# Proteins in blood plasma of wild-type adult C57BL/6 mice

Blood plasma was collected from adult wild-type C57BL/6 mice that served as controls in a study of the hyaluronan receptor LYVE-1. Proteins were digested and measured by label-free data-independent acquisition mass spectrometry without depleting abundant plasma proteins.

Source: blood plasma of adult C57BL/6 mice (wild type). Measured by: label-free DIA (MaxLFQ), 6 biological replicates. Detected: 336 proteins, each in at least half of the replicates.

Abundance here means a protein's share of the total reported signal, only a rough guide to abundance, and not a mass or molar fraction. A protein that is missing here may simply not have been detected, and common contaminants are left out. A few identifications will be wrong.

* Albumin (Alb) [P07724] [210000 ppm]
* Serotransferrin (Tf) [Q921I1] [100000 ppm]
* Pregnancy zone protein (Pzp) [Q61838] [75000 ppm]
* Apolipoprotein A-I (Apoa1) [Q00623] [47000 ppm]
* Hemopexin (Hpx) [Q91X72] [45000 ppm]
* Gelsolin (Gsn) [P13020] [25000 ppm]
* Immunoglobulin heavy constant mu (Ighm) [P01872] [23000 ppm]
* Alpha-2-HS-glycoprotein (Ahsg) [P29699] [23000 ppm]
* Fibrinogen alpha chain (Fga) [E9PV24] [22000 ppm]
* Immunoglobulin heavy constant gamma 2B (Ighg2b) [P01867] [22000 ppm]
* Antithrombin-III (Serpinc1) [P32261] [22000 ppm]
* Alpha-1-antitrypsin 1-1 (Serpina1a/Serpina1c) [P07758] [22000 ppm]
* Complement C3 (C3) [P01027] [19000 ppm]
* Alpha-1-antitrypsin 1-4 (Serpina1d) [Q00897] [18000 ppm]
* Ig gamma-1 chain C region secreted form (Ighg1) [P01868] [15000 ppm]
* Carboxylesterase 1C (Ces1c) [P23953] [13000 ppm]
* Alpha-1-antitrypsin 1-2 (Serpina1b) [P22599] [13000 ppm]
* Transthyretin (Ttr) [P07309] [12000 ppm]
* Vitamin D-binding protein (Gc) [P21614] [11000 ppm]
* Ceruloplasmin (Cp) [Q61147] [10000 ppm]
* Kininogen-1 (Kng1) [O08677] [9700 ppm]
* Murinoglobulin-1 (Mug1) [P28665] [9200 ppm]
* Fetuin-B (Fetub) [Q9QXC1] [9100 ppm]
* Plasminogen (Plg) [P20918] [8900 ppm]
* Corticosteroid-binding globulin (Serpina6) [Q06770] [8700 ppm]
* Fibrinogen beta chain (Fgb) [Q8K0E8] [8200 ppm]
* Apolipoprotein E (Apoe) [P08226] [8000 ppm]
* Serine protease inhibitor A3K (Serpina3k) [P07759] [6600 ppm]
* Inter alpha-trypsin inhibitor, heavy chain 4 (Itih4) [A6X935] [5700 ppm]
* Complement factor D (Cfd) [P03953] [5300 ppm]
* Complement factor H (Cfh) [P06909] [4700 ppm]
* Immunoglobulin kappa chain variable 6-17 (Igkv6-17) [P01633] [4600 ppm]
* Ig gamma-3 chain C region (P03987) [4500 ppm]
* Alpha-2-antiplasmin (Serpinf2) [Q61247] [4500 ppm]
* Beta-2-glycoprotein 1 (Apoh) [Q01339] [4200 ppm]
* Fibrinogen gamma chain (Fgg) [Q8VCM7] [4200 ppm]
* Ig heavy chain V region AC38 205.12 (P06330) [4200 ppm]
* Prothrombin (F2) [P19221] [4000 ppm]
* Alpha-1-acid glycoprotein 1 (Orm1) [Q60590] [3600 ppm]
* H-2 class I histocompatibility antigen, Q10 alpha chain (H2-Q10) [P01898] [3500 ppm]
* Complement factor B (Cfb) [P04186] [3300 ppm]
* Inter-alpha-trypsin inhibitor heavy chain H2 (Itih2) [Q61703] [3100 ppm]
* Histidine-rich glycoprotein (Hrg) [Q9ESB3] [3100 ppm]
* Alpha-1-antitrypsin 1-5 (Serpina1e) [Q00898] [2900 ppm]
* Protein AMBP (Ambp) [Q07456] [2700 ppm]
* Afamin (Afm) [O89020] [2600 ppm]
* Inhibitor of carbonic anhydrase (Inhca) [Q9DBD0] [2500 ppm]
* Apolipoprotein C-I (Apoc1) [P34928] [2500 ppm]
* Immunoglobulin kappa constant (Igkc) [P01837] [2300 ppm]
* Phosphatidylinositol-glycan-specific phospholipase D (Gpld1) [O70362] [2200 ppm]
* Retinol-binding protein 4 (Rbp4) [Q00724] [2200 ppm]
* Vitronectin (Vtn) [P29788] [2000 ppm]
* Complement factor I (Cfi) [Q61129] [2000 ppm]
* Clusterin (Clu) [Q06890] [1900 ppm]
* Immunoglobulin kappa variable 5-48 (Igkv5-48) [P01642] [1800 ppm]
* Apolipoprotein A-II (Apoa2) [P09813] [1700 ppm]
* Apolipoprotein M (Apom) [Q9Z1R3] [1700 ppm]
* Glutathione peroxidase 3 (Gpx3) [P46412] [1600 ppm]
* Plasma kallikrein (Klkb1) [P26262] [1600 ppm]
* Complement C4-B (C4b) [P01029] [1500 ppm]
* Plasma protease C1 inhibitor (Serping1) [P97290] [1500 ppm]
* Apolipoprotein A-IV (Apoa4) [P06728] [1500 ppm]
* CD5 antigen-like (Cd5l) [Q9QWK4] [1400 ppm]
* Carboxypeptidase N subunit 2 (Cpn2) [Q9DBB9] [1400 ppm]
* Leukemia inhibitory factor receptor (Lifr) [P42703] [1300 ppm]
* Hemoglobin subunit alpha (Hba) [P01942] [1300 ppm]
* Mannose-binding protein A (Mbl1) [P39039] [1300 ppm]
* Carboxypeptidase N catalytic chain (Cpn1) [Q9JJN5] [1200 ppm]
* Mannose-binding protein C (Mbl2) [P41317] [1200 ppm]
* C4b-binding protein (C4bpa) [P08607] [1200 ppm]
* Complement component C8 alpha chain (C8a) [Q8K182] [1100 ppm]
* Immunoglobulin J chain (Jchain) [P01592] [1100 ppm]
* Phosphatidylcholine-sterol acyltransferase (Lcat) [P16301] [1100 ppm]
* Interleukin-1 receptor accessory protein (Il1rap) [Q61730] [1100 ppm]
* Hemoglobin subunit beta-1 (Hbb-b1) [P02088] [1100 ppm]
* Coagulation factor X (F10) [O88947] [1100 ppm]
* Apolipoprotein B-100 (Apob) [E9Q414] [1100 ppm]
* Inter-alpha-trypsin inhibitor heavy chain H3 (Itih3) [Q61704] [1100 ppm]
* Alpha-1B-glycoprotein (A1bg) [Q19LI2] [1100 ppm]
* Inter-alpha-trypsin inhibitor heavy chain H1 (Itih1) [Q61702] [1100 ppm]
* Serine protease inhibitor A3N (Serpina3n) [Q91WP6] [1100 ppm]
* Adiponectin (Adipoq) [Q60994] [990 ppm]
* Selenoprotein P (Selenop) [P70274] [950 ppm]
* Complement C5 (C5) [P06684] [930 ppm]
* Serine protease inhibitor A3M (Serpina3m) [Q03734] [930 ppm]
* Beta-2-microglobulin (B2m) [P01887] [920 ppm]
* N-acetylmuramoyl-L-alanine amidase (Pglyrp2) [Q8VCS0] [910 ppm]
* Properdin (Cfp) [P11680] [890 ppm]
* Protein Z-dependent protease inhibitor (Serpina10) [Q8R121] [890 ppm]
* Immunoglobulin kappa chain variable 12-41 (Igkv12-41) [P01635] [870 ppm]
* Ig kappa chain V-III region PC 3741/TEPC 111 (P01660) [870 ppm]
* Coagulation factor XIII B chain (F13b) [Q07968] [860 ppm]
* Phospholipid transfer protein (Pltp) [P55065] [850 ppm]
* Coagulation factor XIII A chain (F13a1) [Q8BH61] [770 ppm]
* Complement component C8 gamma chain (C8g) [Q8VCG4] [760 ppm]
* Sulfhydryl oxidase 1 (Qsox1) [Q8BND5] [730 ppm]
* Coagulation factor XII (F12) [Q80YC5] [700 ppm]
* Apolipoprotein C-III (Apoc3) [P33622] [690 ppm]
* Complement C1s-1 subcomponent (C1s1) [Q8CG14] [680 ppm]
* Heparin cofactor 2 (Serpind1) [P49182] [660 ppm]
* Epidermal growth factor receptor (Egfr) [Q01279] [650 ppm]
* Ficolin-1 (Fcn1) [O70165] [630 ppm]
* Actin, cytoplasmic 1 (Actb/Acta2/Actg1/…) [P60710] [600 ppm]
* Zinc-alpha-2-glycoprotein (Azgp1) [Q64726] [580 ppm]
* Mannan-binding lectin serine protease 2 (Masp2) [Q91WP0] [570 ppm]
* Complement C1q subcomponent subunit C (C1qc) [Q02105] [550 ppm]
* Ig heavy chain V region 186-1 (Ighv1-62-3/Ighv1-72) [P01753] [540 ppm]
* Complement component C9 (C9) [P06683] [530 ppm]
* Lumican (Lum) [P51885] [530 ppm]
* Apolipoprotein C-IV (Apoc4) [Q61268] [520 ppm]
* Ig kappa chain V-II region 7S34.1 (P01630) [520 ppm]
* Serum paraoxonase/arylesterase 1 (Pon1) [P52430] [510 ppm]
* Ig alpha chain C region (P01878) [510 ppm]
* Hepatocyte growth factor activator serine protease (Hgfac) [Q9R098] [490 ppm]
* Immunoglobulin heavy variable 1-84 (Ighv1-84) [P06327] [480 ppm]
* Ig heavy chain V region 6.96 (P18528) [450 ppm]
* Carboxypeptidase B2 (Cpb2) [Q9JHH6] [450 ppm]
* Fibronectin (Fn1) [P11276] [450 ppm]
* Complement C1r-A subcomponent (C1ra) [Q8CG16] [440 ppm]
* Pigment epithelium-derived factor (Serpinf1) [P97298] [420 ppm]
* Serum amyloid A-4 protein (Saa4) [P31532] [400 ppm]
* Apolipoprotein D (Apod) [P51910] [380 ppm]
* Alpha-2-macroglobulin-P (A2m) [Q6GQT1] [380 ppm]
* Insulin-like growth factor-binding protein complex acid labile subunit (Igfals) [P70389] [370 ppm]
* Angiotensinogen (Agt) [P11859] [370 ppm]
* Ig kappa chain V-III region PC 2880/PC 1229 (P01654) [360 ppm]
* Ig heavy chain V region 441 (P01806) [340 ppm]
* Ig kappa chain V-V region MOPC 149 (P01636) [330 ppm]
* Odorant-binding protein 1a (Obp1a) [Q9D3H2] [320 ppm]
* Carboxypeptidase Q (Cpq) [Q9WVJ3] [310 ppm]
* Ig heavy chain V region MOPC 47A (P01786) [310 ppm]
* Extracellular matrix protein 1 (Ecm1) [Q61508] [300 ppm]
* Fibulin-1 (Fbln1) [Q08879] [300 ppm]
* Complement component C8 beta chain (C8b) [Q8BH35] [290 ppm]
* Factor VII-activating protease (Habp2) [Q8K0D2] [270 ppm]
* Macrophage colony-stimulating factor 1 receptor (Csf1r) [P09581] [270 ppm]
* Carbonic anhydrase 2 (Ca2) [P00920] [260 ppm]
* Beta-actin-like protein 2 (Actbl2) [Q8BFZ3] [260 ppm]
* Ig lambda-1 chain C region (P01843) [250 ppm]
* Mannan-binding lectin serine protease 1 (Masp1) [P98064] [250 ppm]
* Coagulation factor V (F5) [O88783] [240 ppm]
* Complement C2 (C2) [P21180] [230 ppm]
* Secreted phosphoprotein 24 (Spp2) [Q8K1I3] [230 ppm]
* Platelet-activating factor acetylhydrolase (Pla2g7) [Q60963] [210 ppm]
* Transcobalamin-2 (Tcn2) [O88968] [190 ppm]
* Collagen alpha-1(I) chain (Col1a1) [P11087] [190 ppm]
* Transferrin receptor protein 1 (Tfrc) [Q62351] [180 ppm]
* Ig kappa chain V-V region MOPC 21 (P01634) [170 ppm]
* Complement C1q subcomponent subunit B (C1qb) [P14106] [170 ppm]
* Serum amyloid P-component (Apcs) [P12246] [170 ppm]
* Vitamin K-dependent protein Z (Proz) [Q9CQW3] [170 ppm]
* Pyruvate kinase PKM (Pkm) [P52480] [160 ppm]
* Platelet factor 4 (Pf4) [Q9Z126] [160 ppm]
* Odorant-binding protein 1b (Obp1b) [A2AEP0] [160 ppm, found in 5 of 6]
* Ig heavy chain V regions TEPC 15/S107/HPCM1/HPCM2/HPCM3 (P01787) [150 ppm]
* EGF-containing fibulin-like extracellular matrix protein 1 (Efemp1) [Q8BPB5] [150 ppm]
* Ig heavy chain V-III region HPC76 (P01804) [150 ppm]
* Cholinesterase (Bche) [Q03311] [140 ppm]
* Lipopolysaccharide-binding protein (Lbp) [Q61805] [130 ppm]
* Vitamin K-dependent protein C (Proc) [P33587] [120 ppm]
* Periostin (Postn) [Q62009] [120 ppm]
* C-reactive protein (Crp) [P14847] [110 ppm]
* Mannosyl-oligosaccharide 1,2-alpha-mannosidase IA (Man1a1) [P45700] [110 ppm]
* Cathepsin B (Ctsb) [P10605] [110 ppm]
* Platelet glycoprotein Ib alpha chain (Gp1ba) [O35930] [110 ppm]
* Collagen alpha-1(III) chain (Col3a1) [P08121] [110 ppm]
* Thrombospondin-4 (Thbs4) [Q9Z1T2] [100 ppm]
* Vascular cell adhesion protein 1 (Vcam1) [P29533] [100 ppm]
* Secretoglobin family 2B member 2 (Scgb2b2) [Q6UGQ3] [99 ppm, found in 4 of 6]
* H-2 class I histocompatibility antigen, K-K alpha chain (H2-K1) [P04223] [91 ppm]
* Insulin-like growth factor-binding protein 3 (Igfbp3) [P47878] [90 ppm]
* Tetranectin (Clec3b) [P43025] [89 ppm]
* Haptoglobin (Hp) [Q61646] [87 ppm]
* Prolyl endopeptidase FAP (Fap) [P97321] [86 ppm]
* Thyroxine-binding globulin (Serpina7) [P61939] [85 ppm]
* Neural cell adhesion molecule 1 (Ncam1) [P13595] [84 ppm]
* Alpha-amylase 1 (Amy1) [P00687] [83 ppm]
* Complement C1q subcomponent subunit A (C1qa) [P98086] [81 ppm]
* Ig heavy chain V region 102 (P01750) [80 ppm]
* Thrombospondin-1 (Thbs1) [P35441] [78 ppm]
* Collagen alpha-2(I) chain (Col1a2) [Q01149] [76 ppm]
* C-type lectin domain family 11 member A (Clec11a) [O88200] [76 ppm]
* Complement C1q tumor necrosis factor-related protein 3 (C1qtnf3) [Q9ES30] [75 ppm]
* Biotinidase (Btd) [Q8CIF4] [75 ppm]
* Lactotransferrin (Ltf) [P08071] [74 ppm]
* Angiotensin-converting enzyme (Ace) [P09470] [74 ppm]
* Cadherin-5 (Cdh5) [P55284] [74 ppm]
* Insulin-like growth factor-binding protein 4 (Igfbp4) [P47879] [73 ppm]
* Proteasome subunit beta type-6 (Psmb6) [Q60692] [73 ppm]
* Vascular endothelial growth factor receptor 3 (Flt4) [P35917] [72 ppm]
* Prosaposin (Psap) [Q61207] [71 ppm]
* Lysyl oxidase homolog 1 (Loxl1) [P97873] [69 ppm]
* Vitamin K-dependent protein S (Pros1) [Q08761] [69 ppm]
* Ig kappa chain V-V region MOPC 173 (P01643) [67 ppm]
* Glutathione S-transferase omega-1 (Gsto1) [O09131] [67 ppm]
* Hepatocyte growth factor-like protein (Mst1) [P26928] [66 ppm]
* Ig kappa chain V-II region 17S29.1 (P03976) [65 ppm]
* Tenascin (Tnc) [Q80YX1] [63 ppm]
* Intercellular adhesion molecule 1 (Icam1) [P13597] [62 ppm]
* Cadherin-1 (Cdh1) [P09803] [61 ppm]
* Transforming growth factor-beta-induced protein ig-h3 (Tgfbi) [P82198] [55 ppm]
* Collectin-11 (Colec11) [Q3SXB8] [54 ppm]
* Vasorin (Vasn) [Q9CZT5] [54 ppm]
* L-lactate dehydrogenase A chain (Ldha) [P06151] [54 ppm]
* Serine protease inhibitor A3C (Serpina3c) [P29621] [53 ppm]
* Plexin domain-containing protein 2 (Plxdc2) [Q9DC11] [51 ppm]
* Lysosomal alpha-mannosidase (Man2b1) [O09159] [50 ppm]
* Endoplasmic reticulum chaperone BiP (Hspa5) [P20029] [48 ppm]
* Coagulation factor VII (F7) [P70375] [48 ppm]
* Coagulation factor IX (F9) [P16294] [45 ppm]
* Ig heavy chain V-III region J606 (P01801) [45 ppm]
* Cytosol aminopeptidase (Lap3) [Q9CPY7] [45 ppm]
* Proteasome subunit alpha type-6 (Psma6) [Q9QUM9] [44 ppm]
* Prenylcysteine oxidase 1 (Pcyox1) [Q9CQF9] [40 ppm]
* Uromodulin (Umod) [Q91X17] [39 ppm]
* Insulin-like growth factor-binding protein 5 (Igfbp5) [Q07079] [37 ppm]
* Dickkopf-related protein 3 (Dkk3) [Q9QUN9] [37 ppm]
* Ig kappa chain V-VI region XRPC 44 (P01675) [37 ppm]
* Tyrosine-protein kinase Mer (Mertk) [Q60805] [37 ppm]
* Carbonic anhydrase 1 (Ca1) [P13634] [36 ppm, found in 5 of 6]
* Cystatin-C (Cst3) [P21460] [34 ppm]
* Proteasome subunit alpha type-7 (Psma7) [Q9Z2U0] [34 ppm]
* Desmoglein-2 (Dsg2) [O55111] [34 ppm]
* Cathepsin Z (Ctsz) [Q9WUU7] [34 ppm]
* Plastin-2 (Lcp1) [Q61233] [33 ppm]
* Proteasome subunit alpha type-3 (Psma3) [O70435] [33 ppm]
* Proteasome subunit beta type-4 (Psmb4) [P99026] [33 ppm]
* Peroxiredoxin-2 (Prdx2) [Q61171] [33 ppm]
* Vinculin (Vcl) [Q64727] [32 ppm]
* Cartilage oligomeric matrix protein (Comp) [Q9R0G6] [32 ppm]
* Complement component C1q receptor (Cd93) [O89103] [32 ppm]
* Napsin-A (Napsa) [O09043] [31 ppm]
* Growth/differentiation factor 8 (Mstn) [O08689] [30 ppm]
* SPARC-like protein 1 (Sparcl1) [P70663] [30 ppm]
* Progranulin (Grn) [P28798] [30 ppm]
* Pyrethroid hydrolase Ces2e (Ces2e) [Q8BK48] [30 ppm]
* Elongation factor 1-alpha 1 (Eef1a1) [P10126] [29 ppm, found in 5 of 6]
* Anthrax toxin receptor 2 (Antxr2) [Q6DFX2] [29 ppm]
* Proteasome subunit alpha type-5 (Psma5) [Q9Z2U1] [28 ppm]
* Proteasome subunit beta type-7 (Psmb7) [P70195] [27 ppm]
* Polymeric immunoglobulin receptor (Pigr) [O70570] [26 ppm]
* Chromogranin-A (Chga) [P26339] [26 ppm]
* Collectin-10 (Colec10) [Q8CF98] [24 ppm]
* Proteasome subunit beta type-10 (Psmb10) [O35955] [24 ppm]
* Proteasome subunit alpha type-1 (Psma1) [Q9R1P4] [24 ppm]
* Alpha-1-acid glycoprotein 2 (Orm2) [P07361] [24 ppm, found in 5 of 6]
* Amino acid transporter heavy chain SLC3A2 (Slc3a2) [P10852] [24 ppm]
* Aminopeptidase N (Anpep) [P97449] [22 ppm]
* Proteasome subunit beta type-8 (Psmb8) [P28063] [22 ppm]
* L-selectin (Sell) [P18337] [22 ppm, found in 4 of 6]
* Fibrinogen-like protein 1 (Fgl1) [Q71KU9] [22 ppm]
* Xaa-Pro dipeptidase (Pepd) [Q11136] [21 ppm]
* Noelin (Olfm1) [O88998] [21 ppm]
* Bleomycin hydrolase (Blmh) [Q8R016] [21 ppm]
* Hepatic triacylglycerol lipase (Lipc) [P27656] [20 ppm]
* Ig gamma-2A chain C region secreted form (P01864) [20 ppm]
* Xanthine dehydrogenase/oxidase (Xdh) [Q00519] [20 ppm]
* Fibulin-5 (Fbln5) [Q9WVH9] [19 ppm]
* Major urinary protein 2 (Mup2) [P11589] [19 ppm, found in 5 of 6]
* Coagulation factor XI (F11) [Q91Y47] [19 ppm]
* Angiopoietin-related protein 6 (Angptl6) [Q8R0Z6] [18 ppm, found in 5 of 6]
* Basement membrane-specific heparan sulfate proteoglycan core protein (Hspg2) [Q05793] [18 ppm]
* Pancreatic alpha-amylase 2a5 (Amy2a5) [P00688] [18 ppm]
* Growth hormone receptor (Ghr) [P16882] [18 ppm]
* Prolow-density lipoprotein receptor-related protein 1 (Lrp1) [Q91ZX7] [17 ppm]
* Resistin-like gamma (Retnlg) [Q8K426] [16 ppm]
* Adhesion G protein-coupled receptor F5 (Adgrf5) [G5E8Q8] [16 ppm]
* Ig kappa chain V region Mem5 (P84750) [16 ppm, found in 4 of 6]
* Fructose-bisphosphate aldolase B (Aldob) [Q91Y97] [16 ppm, found in 4 of 6]
* Collagen alpha-1(XII) chain (Col12a1) [Q60847] [16 ppm]
* Dipeptidyl peptidase 4 (Dpp4) [P28843] [16 ppm]
* Heat shock cognate 71 kDa protein (Hspa8) [P63017] [16 ppm]
* 72 kDa type IV collagenase (Mmp2) [P33434] [15 ppm]
* Cathepsin S (Ctss) [O70370] [15 ppm]
* Dipeptidase 2 (Dpep2) [Q8C255] [15 ppm]
* GDH/6PGL endoplasmic bifunctional protein (H6pd) [Q8CFX1] [15 ppm]
* Platelet glycoprotein V (Gp5) [O08742] [15 ppm]
* Glutathione reductase, mitochondrial (Gsr) [P47791] [14 ppm, found in 4 of 6]
* Autotaxin (Enpp2) [Q9R1E6] [14 ppm]
* Gamma-glutamyl hydrolase (Ggh) [Q9Z0L8] [14 ppm]
* Guanine deaminase (Gda) [Q9R111] [13 ppm]
* von Willebrand factor (Vwf) [Q8CIZ8] [12 ppm, found in 5 of 6]
* Transketolase (Tkt) [P40142] [12 ppm]
* Proteasome subunit beta type-5 (Psmb5) [O55234] [12 ppm, found in 4 of 6]
* Tyrosine-protein phosphatase non-receptor type substrate 1 (Sirpa) [P97797] [11 ppm]
* Neutral alpha-glucosidase AB (Ganab) [Q8BHN3] [11 ppm]
* Insulin-like growth factor-binding protein 2 (Igfbp2) [P47877] [11 ppm]
* Extracellular superoxide dismutase [Cu-Zn] (Sod3) [O09164] [11 ppm]
* ICOS ligand (Icoslg) [Q9JHJ8] [11 ppm]
* Cathepsin D (Ctsd) [P18242] [11 ppm]
* Glutathione peroxidase 1 (Gpx1) [P11352] [10 ppm]
* Nidogen-1 (Nid1) [P10493] [10 ppm]
* Talin-1 (Tln1) [P26039] [10 ppm]
* Angiopoietin-related protein 3 (Angptl3) [Q9R182] [9.8 ppm]
* Endoplasmic reticulum aminopeptidase 1 (Erap1) [Q9EQH2] [9.6 ppm]
* Nucleoside diphosphate kinase B (Nme2) [Q01768] [9.3 ppm]
* Beta-1,4 N-acetylgalactosaminyltransferase 1 (B4galnt1) [Q09200] [9.2 ppm]
* Integrin beta-1 (Itgb1) [P09055] [9 ppm, found in 5 of 6]
* Macrophage mannose receptor 1 (Mrc1) [Q61830] [9 ppm]
* Procollagen-lysine,2-oxoglutarate 5-dioxygenase 1 (Plod1) [Q9R0E2] [8.7 ppm]
* Di-N-acetylchitobiase (Ctbs) [Q8R242] [8.4 ppm, found in 5 of 6]
* Sorbitol dehydrogenase (Sord) [Q64442] [8.3 ppm]
* Proteoglycan 4 (Prg4) [Q9JM99] [8.3 ppm]
* EGF-containing fibulin-like extracellular matrix protein 2 (Efemp2) [Q9WVJ9] [8.1 ppm, found in 4 of 6]
* Proteasome subunit beta type-2 (Psmb2) [Q9R1P3] [8 ppm]
* Ras-related protein Rap-1A (Rap1a/Rap1b) [P62835] [7.9 ppm, found in 5 of 6]
* Carboxylesterase 3A (Ces3a) [Q63880] [7.8 ppm]
* Ig kappa chain V-II region 26-10 (P01631) [7.8 ppm]
* Neuropilin-1 (Nrp1) [P97333] [7.6 ppm, found in 5 of 6]
* Transaldolase (Taldo1) [Q93092] [7.2 ppm]
* Reelin (Reln) [Q60841] [6.9 ppm, found in 5 of 6]
* Proteasome subunit alpha type-2 (Psma2) [P49722] [6.8 ppm]
* Glyceraldehyde-3-phosphate dehydrogenase (Gapdh) [P16858] [6.8 ppm, found in 4 of 6]
* Receptor-type tyrosine-protein phosphatase mu (Ptprm) [P28828] [6.7 ppm]
* Heat shock protein HSP 90-alpha (Hsp90aa1/Hsp90ab1) [P07901] [6.5 ppm, found in 5 of 6]
* Endoplasmin (Hsp90b1) [P08113] [6.4 ppm]
* Proteasome subunit alpha type-4 (Psma4) [Q9R1P0] [6.3 ppm]
* Alcohol dehydrogenase 1 (Adh1) [P00329] [5.8 ppm]
* Aspartate aminotransferase, cytoplasmic (Got1) [P05201] [5.8 ppm, found in 5 of 6]
* C-type lectin domain family 4 member F (Clec4f) [P70194] [5.6 ppm, found in 5 of 6]
* Protein disulfide-isomerase A3 (Pdia3) [P27773] [5 ppm, found in 4 of 6]
* Filamin-A (Flna) [Q8BTM8] [4.7 ppm, found in 3 of 6]
* MLV-related proviral Env polyprotein (P10404) [4.7 ppm, found in 4 of 6]
* Superoxide dismutase [Cu-Zn] (Sod1) [P08228] [4.3 ppm, found in 4 of 6]
* 14-3-3 protein epsilon (Ywhae) [P62259] [4.3 ppm, found in 3 of 6]
* 14-3-3 protein zeta/delta (Ywhaz) [P63101] [4.3 ppm]
* Tropomyosin alpha-3 chain (Tpm3) [P21107] [4.1 ppm, found in 5 of 6]
* Heat shock 70 kDa protein 4 (Hspa4) [Q61316] [3.6 ppm, found in 3 of 6]
* Retinoic acid receptor responder protein 2 (Rarres2) [Q9DD06] [3.5 ppm]
* Actin-related protein 3 (Actr3) [Q99JY9] [2.6 ppm, found in 5 of 6]
* Heat shock protein HSP 90-beta (Hsp90ab1) [P11499] [2.2 ppm, found in 4 of 6]
* N-fatty-acyl-amino acid synthase/hydrolase PM20D1 (Pm20d1) [Q8C165] [2.2 ppm, found in 3 of 6]
* Actin-related protein 2/3 complex subunit 4 (Arpc4) [P59999] [2 ppm, found in 5 of 6]
* Serum amyloid A-1 protein (Saa1) [P05366] [1.7 ppm, found in 5 of 6]
* Major urinary protein 20 (Mup20) [Q5FW60] [1.6 ppm, found in 4 of 6]
* Apolipoprotein A-V (Apoa5) [Q8C7G5] [1.5 ppm, found in 3 of 6]

Albumin, serotransferrin and other liver-secreted carriers, protease inhibitors, apolipoproteins, coagulation and complement factors and immunoglobulins dominate the top, as expected for undepleted plasma. Pregnancy zone protein and several alpha-1-antitrypsin paralogues rank highly, reflecting the expanded serpin and macroglobulin families in mice.